# Glutamine synthetase cytosolic isozyme (GLN1), Chlamydomonas reinhardtii

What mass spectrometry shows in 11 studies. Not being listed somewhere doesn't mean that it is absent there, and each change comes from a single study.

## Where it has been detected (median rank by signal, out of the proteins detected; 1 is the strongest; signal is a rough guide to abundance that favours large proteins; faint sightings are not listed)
- cultured cells; no. 200 of 2000 (9 studies, middle half 190 to 220)

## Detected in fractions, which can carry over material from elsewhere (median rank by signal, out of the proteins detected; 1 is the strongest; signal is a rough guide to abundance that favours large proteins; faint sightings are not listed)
- flagella, membrane and matrix; no. 90 of 560 (1 study)
- cultured cells, thylakoids; no. 320 of 2200 (1 study)